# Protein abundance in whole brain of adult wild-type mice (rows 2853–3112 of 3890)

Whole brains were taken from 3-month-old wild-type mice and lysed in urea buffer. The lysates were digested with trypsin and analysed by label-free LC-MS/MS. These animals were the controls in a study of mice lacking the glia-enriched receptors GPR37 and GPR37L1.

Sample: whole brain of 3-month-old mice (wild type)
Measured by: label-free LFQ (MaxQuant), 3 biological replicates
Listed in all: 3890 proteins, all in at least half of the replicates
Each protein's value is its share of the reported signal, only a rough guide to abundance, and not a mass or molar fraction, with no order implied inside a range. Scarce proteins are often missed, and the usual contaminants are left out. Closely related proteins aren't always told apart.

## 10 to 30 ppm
Uncharacterized protein C1orf198 homolog (2310022B05Rik); Adenylate cyclase type 2 (Adcy2); Adenylate cyclase type 8 (Adcy8); Adhesion G protein-coupled receptor B1 (Adgrb1); 1-acyl-sn-glycerol-3-phosphate acyltransferase delta (Agpat4); Axin interactor, dorsalization-associated protein (Aida); A-kinase anchor protein 10, mitochondrial (Akap10); Aldehyde dehydrogenase family 3 member B1 (Aldh3b1); GDP-Man:Man(3)GlcNAc(2)-PP-Dol alpha-1,2-mannosyltransferase (Alg11); Aminomethyltransferase, mitochondrial (Amt); Annexin A4 (Anxa4); ADP-ribosylation factor 2 (Arf2); Protein Arhgef11 (Arhgef11); ADP-ribosylation factor-like protein 15 (Arl15); ADP-ribosylation factor-like protein 2 (Arl2); Armadillo repeat-containing protein 8 (Armc8); Arylsulfatase A (Arsa); Splicing regulator ARVCF (Arvcf); Arsenite methyltransferase (As3mt); BRISC and BRCA1-A complex member 2 (Babam2); BAI1-associated protein 3 (Baiap3); Branched-chain-amino-acid aminotransferase, mitochondrial (Bcat2); Branched-chain alpha-ketoacid dehydrogenase kinase (Bckdk); Bcl-2-associated transcription factor 1 (Bclaf1); C2 calcium-dependent domain-containing protein 4C (C2cd4c); Voltage-dependent L-type calcium channel subunit beta-1 (Cacnb1).
Calpain-1 catalytic subunit (Capn1); Cyclin-dependent kinase 14 (Cdk14); Cyclin-dependent kinase 18 (Cdk18); Cyclin-dependent kinase inhibitor 1B (Cdkn1b); Phosphatidate cytidylyltransferase 1 (Cds1); CDGSH iron-sulfur domain-containing protein 3, mitochondrial (Cisd3); Clustered mitochondria protein homolog (Cluh); Collagen alpha-1(IV) chain (Col4a1); Ubiquinone biosynthesis monooxygenase COQ6, mitochondrial (Coq6); NADPH-dependent 3-demethoxyubiquinone 3-hydroxylase, mitochondrial (Coq7); Oxygen-dependent coproporphyrinogen-III oxidase, mitochondrial (Cpox); Casein kinase I isoform gamma-2 (Csnk1g2/Csnk1g3/Csnk1g1); Protein CutA (Cuta); Lanosterol 14-alpha demethylase (Cyp51a1); MCG18410, isoform CRA_a (Ddx23); Diacylglycerol kinase iota (Dgki); DnaJ homolog subfamily B member 1 (Dnajb1); DnaJ homolog subfamily B member 11 (Dnajb11); Dipeptidyl peptidase 8 (Dpp8); Protein Dr1 (Dr1); Dual specificity protein phosphatase 15 (Dusp15); Elongation factor-like GTPase 1 (Efl1); EH domain-binding protein 1 (Ehbp1); Translation initiation factor eIF2B subunit beta (Eif2b2); Eukaryotic translation initiation factor 4E type 2 (Eif4e2); Protein phosphatase 1 regulatory subunit 29 (Elfn2).
ER membrane protein complex subunit 3 (Emc3); Ephrin type-B receptor 2 (Ephb2); Endoplasmic reticulum metallopeptidase 1 (Ermp1); Ena/VASP-like protein (Evl); NADPH:adrenodoxin oxidoreductase, mitochondrial (Fdxr); Acidic fibroblast growth factor intracellular-binding protein (Fibp); Protein farnesyltransferase subunit beta (Fntb); Fucose mutarotase (Fuom); GTPase-activating protein and VPS9 domain-containing protein 1 (Gapvd1); Vitamin D-binding protein (Gc); Guanine nucleotide-binding protein G(I)/G(S)/G(O) subunit gamma-10 (Gng10); Protein Aster-B (Gramd1b); Metabotropic glutamate receptor 7 (Grm7); Gasdermin-E (Gsdme); Haloacid dehalogenase-like hydrolase domain-containing 5 (Hdhd5); High mobility group protein B2 (Hmgb2); Non-histone chromosomal protein HMG-17 (Hmgn2); High mobility group nucleosome-binding domain-containing protein 3 (Hmgn3); Histamine N-methyltransferase (Hnmt); Heat shock protein beta-1 (Hspb1); Huntingtin-interacting protein K (Hypk); Integrin-linked kinase-associated serine/threonine phosphatase 2C (Ilkap); Phosphatidylinositol 4,5-bisphosphate 5-phosphatase A (Inpp5j); Voltage-gated potassium channel subunit beta-1 (Kcnab1); G-protein coupled receptor-associated protein LMBRD2 (Lmbrd2); Acyl-coenzyme A thioesterase MBLAC2 (Mblac2).
Muscleblind-like protein 2 (Mbnl2); Cell surface glycoprotein MUC18 (Mcam); Mapk-regulated corepressor-interacting protein 1 (Mcrip1); Ubiquitin carboxyl-terminal hydrolase MINDY-1 (Mindy1); Malonyl-CoA decarboxylase, mitochondrial (Mlycd); Protein MON2 homolog (Mon2); Small ribosomal subunit protein mS22 (Mrps22); Small ribosomal subunit protein mS27 (Mrps27); Small ribosomal subunit protein uS9m (Mrps9); Magnesium transporter MRS2 homolog, mitochondrial (Mrs2); Myocardin-related transcription factor B (Mrtfb); Phosphatidylinositol-3-phosphate phosphatase MTMR7 (Mtmr7); Major vault protein (Mvp); c-Myc-binding protein (Mycbp); Unconventional myosin-Ib (Myo1b); Unconventional myosin-IXa (Myo9a); N-alpha-acetyltransferase 11 (Naa11/Naa10); Alpha-N-acetylgalactosaminidase (Naga); NADH dehydrogenase [ubiquinone] 1 alpha subcomplex assembly factor 3 (Ndufaf3); Na(+)/H(+) exchange regulatory cofactor NHE-RF2 (Nherf2); Protein NipSnap homolog 3B (Nipsnap3b); Neuroligin 4-like (Nlgn4l); NAD(P)H dehydrogenase [quinone] 1 (Nqo1); Nardilysin (Nrdc); Nuclear receptor-interacting protein 2 (Nrip2); Protein odr-4 homolog (Odr4).
Prolyl 3-hydroxylase OGFOD1 (Ogfod1); Polyadenylate-binding protein-interacting protein 1 (Paip1); Bifunctional 3'-phosphoadenosine 5'-phosphosulfate synthase 1 (Papss1); Protein PBDC1 (Pbdc1); Purkinje cell protein 4-like protein 1 (Pcp4l1); Xaa-Pro dipeptidase (Pepd); GPI inositol-deacylase (Pgap1); Galectin (Pick1); Phosphatidylinositol 3-kinase regulatory subunit alpha (Pik3r1); Phosphatidylinositol 4-phosphate 5-kinase type-1 alpha (Pip5k1a); Plastin-1 (Pls1); Plexin-A2 (Plxna2); Calcium-independent phospholipase A2-gamma (Pnpla8); Serine/threonine-protein phosphatase 6 regulatory subunit 1 (Ppp6r1); Protein PRRC1 (Prrc1); Ras-related protein Rab-27B (Rab27b); Ras-related protein Rab-2B (Rab2b); Ras-related protein Rab-9B (Rab9b); Rab GTPase-activating protein 1-like (Rabgap1l); UV excision repair protein RAD23 homolog A (Rad23a); Ral GTPase-activating protein subunit alpha-1 (Ralgapa1); RNA-binding protein 8A (Rbm8a); Reticulocalbin-1 (Rcn1); Regulating synaptic membrane exocytosis protein 3 (Rims3); Ribosomal protein S6 kinase alpha-1 (Rps6ka1); Ribosomal protein S6 kinase alpha-2 (Rps6ka2).
RNA 3'-terminal phosphate cyclase (RtcA); NAD(P)H oxidoreductase RTN4IP1, mitochondrial (Rtn4ip1); Protein S100-A11 (S100a11); Protein S100-A16 (S100a16); Protein S100-A6 (S100a6); Sacsin (Sacs); NAD(+) hydrolase SARM1 (Sarm1); Ribosome maturation protein SBDS (Sbds); Sodium channel protein type 1 subunit alpha (Scn1a); Leukocyte elastase inhibitor B (Serpinb1b); Actin-histidine N-methyltransferase (Setd3); Seizure 6-like protein (Sez6l); Splicing factor 3B subunit 4 (Sf3b4); Leucine-rich repeat protein SHOC-2 (Shoc2); NAD-dependent protein deacetylase sirtuin-3 (Sirt3); Mitochondrial dicarboxylate carrier (Slc25a10); Probable proton-coupled zinc antiporter SLC30A3 (Slc30a3); Zinc transporter ZIP12 (Slc39a12); Protein-lysine N-trimethyltransferase SMYD5 (Smyd5); SNARE-associated protein Snapin (Snapin); SPARC (Sparc); Spartin (Spart); Dolichyl-diphosphooligosaccharide--protein glycosyltransferase subunit STT3A (Stt3a); Sulfite oxidase, mitochondrial (Suox); Serine/threonine-protein kinase TAO2 (Taok2); Triokinase/FMN cyclase (Tkfc).
Transmembrane protein 126A (Tmem126a); Thioredoxin-related transmembrane protein 1 (Tmx1); Mitochondrial import receptor subunit TOM40B (Tomm40l); Transient receptor potential cation channel subfamily V member 2 (Trpv2); TSC22 domain family protein 1 (Tsc22d1); Tetratricopeptide repeat protein 9B (Ttc9b); Thioredoxin domain-containing protein 12 (Txndc12); UDP-N-acetylhexosamine pyrophosphorylase (Uap1); Ubiquitin conjugation factor E4 B (Ube4b); Ubiquitin-like protein 4A (Ubl4a); Ubiquitin-like domain-containing CTD phosphatase 1 (Ublcp1); Ubiquitin recognition factor in ER-associated degradation protein 1 (Ufd1); E3 UFM1-protein ligase 1 (Ufl1); Ubiquinol-cytochrome c reductase complex assembly factor 2 (Uqcc2); Vesicle transport through interaction with t-SNAREs homolog 1A (Vti1a); WD repeat-containing protein 26 (Wdr26); WD repeat-containing protein 41 (Wdr41); WD repeat-containing protein 82 (Wdr82); Zinc finger RNA-binding protein (Zfr).

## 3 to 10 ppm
ABC-type oligopeptide transporter ABCB9 (Abcb9); Angiotensin-converting enzyme (Ace); Lysosomal acid phosphatase (Acp2); Pituitary adenylate cyclase-activating polypeptide type I receptor (Adcyap1r1); ADP-dependent glucokinase (Adpgk); Methylthioribulose-1-phosphate dehydratase (Apip); Rho guanine nucleotide exchange factor 9 (Arhgef9); cAMP-regulated phosphoprotein 19 (Arpp19); Renin receptor (Atp6ap2); Basal cell adhesion molecule (Bcam); Multifunctional protein CAD (Cad); Calcium-binding and coiled-coil domain-containing protein 1 (Calcoco1); Calmodulin-regulated spectrin-associated protein 2 (Camsap2); Calmodulin-regulated spectrin-associated protein 3 (Camsap3); Cerebellin-1 (Cbln1); Coiled-coil domain-containing protein 6 (Ccdc6); Cerebral cavernous malformations protein 2 homolog (Ccm2); Copper chaperone for superoxide dismutase (Ccs); Cyclin-dependent kinase-like 5 (Cdkl5); H(+)/Cl(-) exchange transporter 4 (Clcn4); Cannabinoid receptor 1 (Cnr1); Cytochrome c oxidase assembly factor 7 (Coa7); Protein cereblon (Crbn); Dynactin subunit 5 (Dctn5); DCN1-like protein 2 (Dcun1d2); D-aminoacyl-tRNA deacylase 1 (Dtd1); Translation initiation factor eIF2B subunit alpha (Eif2b1); Protein Eif2b3 (Eif2b3).
Alpha-ketoglutarate-dependent dioxygenase FTO (Fto); G-rich sequence factor 1 (Grsf1); Holocytochrome c-type synthase (Hccs); E3 ubiquitin-protein ligase HECTD3 (Hectd3); E3 ubiquitin-protein ligase HECW2 (Hecw2); High mobility group protein B3 (Hmgb3); Immunoglobulin-binding protein 1 (Igbp1); 2-hydroxyacyl-CoA lyase 2 (Ilvbl); Phosphatidylinositide phosphatase SAC2 (Inpp5f); Ras GTPase-activating-like protein IQGAP2 (Iqgap2); Inositol-3-phosphate synthase 1 (Isyna1); E3 ubiquitin-protein ligase KCMF1 (Kcmf1); Potassium voltage-gated channel subfamily KQT member 2 (Kcnq2); Legumain (Lgmn); Leucine-rich repeat-containing protein 27 (Lrrc27); Gm88 protein (Lrrc73); Luc7-like protein 3 (Luc7l3); m-AAA protease-interacting protein 1, mitochondrial (Maip1); Dual specificity mitogen-activated protein kinase kinase 7 (Map2k7); MAP/microtubule affinity-regulating kinase 4 (Mark4); Protein MTSS 2 (Mtss2); SH2/SH3 adapter protein Nck1 (Nck1); Nuclear receptor coactivator 5 (Ncoa5); Nidogen-2 (Nid2); NudC domain-containing protein 2 (Nudcd2); Oxytocin-neurophysin 1 (Oxt); Mitochondrial import inner membrane translocase subunit TIM16 (Pam16); Phosphatidylinositol transfer protein beta isoform (Pitpnb).
PNMA family member 8B (Pnma8b); Pinin (Pnn); Protein O-linked-mannose beta-1,4-N-acetylglucosaminyltransferase 2 (Pomgnt2); Peptidyl-prolyl cis-trans isomerase-like 1 (Ppil1); Guanine nucleotide-exchange factor SEC12 (Preb); Protein PRRC2C (Prrc2c); Small ribosomal subunit protein mS39 (Ptcd3); Ras-related protein Rab-24 (Rab24); E3 SUMO-protein ligase RanBP2 (Ranbp2); RAS guanyl-releasing protein 2 (Rasgrp2); Receptor expression-enhancing protein 1 (Reep1); Sphingosine 1-phosphate receptor 1 (S1pr1); Secernin-2 (Scrn2); Protein adenylyltransferase SelO, mitochondrial (Selenoo); Splicing factor 1 (Sf1); SH3 domain-containing kinase-binding protein 1 (Sh3kbp1); Sodium-dependent phosphate transporter 2 (Slc20a2); Mitochondrial glutathione transporter SLC25A39 (Slc25a39); Serine/threonine-protein kinase SMG1 (Smg1); SNW domain-containing protein 1 (Snw1); FACT complex subunit SPT16 (Supt16h); Tubulin-specific chaperone D (Tbcd); Transcription elongation factor A protein 1 (Tcea1); Transmembrane emp24 domain-containing protein 4 (Tmed4); Protein Tmsb15b1 (Tmsb15b1); Thiopurine S-methyltransferase (Tpmt); Vesicle transport through interaction with t-SNAREs homolog 1B (Vti1b); WAS/WASL-interacting protein family member 3 (Wipf3).
Tyrosine-protein kinase Yes (Yes1).